**B4DUV1, Fibulin-1, Homo sapiens**

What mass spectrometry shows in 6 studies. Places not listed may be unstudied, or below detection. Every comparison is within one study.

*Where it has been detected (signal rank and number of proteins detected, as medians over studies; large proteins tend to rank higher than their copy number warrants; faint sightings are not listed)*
- gingival fibroblasts (Homo sapiens with Human alphaherpesvirus 1)	rank 350 of 5200 (1 study)
- mitral valve	rank 240 of 780 (1 study)
- kidney perfusate	rank 220 of 310 (1 study)
- breast	rank 2100 of 7300 (1 study)
- craniopharyngioma	rank 2000 of 5300 (1 study)

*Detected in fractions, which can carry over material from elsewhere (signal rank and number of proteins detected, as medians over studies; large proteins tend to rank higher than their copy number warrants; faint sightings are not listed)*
- A431 cells, culture medium	rank 110 of 1100 (1 study)
- HaCaT cells, culture medium	rank 290 of 1100 (1 study)

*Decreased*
- human gingival fibroblasts cultured in vitro | HSV-1 infection 36 h vs 0 h | 1.9-fold (n=3)
- human gingival fibroblasts cultured in vitro | HSV-1 infection 48 h vs 0 h | 1.9-fold (n=3)
- human gingival fibroblasts cultured in vitro | HSV-1 infection 72 h vs 0 h | 1.9-fold (n=3)